## ABCF5, ABC transporter F family member 5, Arabidopsis thaliana

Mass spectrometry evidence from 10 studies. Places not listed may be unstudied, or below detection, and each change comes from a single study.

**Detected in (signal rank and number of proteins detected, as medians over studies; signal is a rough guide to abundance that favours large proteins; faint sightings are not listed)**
seedling | rank 2500 of 5800 (3 studies, 2100 to 4200)
shoot | rank 2400 of 5200 (2 studies, 1900 to 2800)
whole plant | rank 2700 of 6300 (3 studies, 1700 to 6000)

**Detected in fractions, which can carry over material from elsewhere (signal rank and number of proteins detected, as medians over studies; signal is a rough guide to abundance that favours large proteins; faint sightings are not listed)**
leaf, cell wall | rank 410 of 2300 (1 study)

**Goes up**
gun1-101 clpc1 double mutant (20 days) vs wild type (11 days) [seedlings of Arabidopsis thaliana Col-0]: 4.8x (n=3)

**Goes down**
cycloheximide (24 h) vs no cycloheximide (24 h), wild type [15-day-old Arabidopsis thaliana Col-0 seedlings grown on MS agar with 1% sucrose]: 3.2x (n=5)
nitrogen starvation vs control with nitrogen [Arabidopsis thaliana Col-0 plants]: quantified only in control (n=4)
nitrogen starvation vs control with nitrogen, in atg8 nine-gene mutant [Arabidopsis thaliana plants]: quantified only in atg8 control (n=4)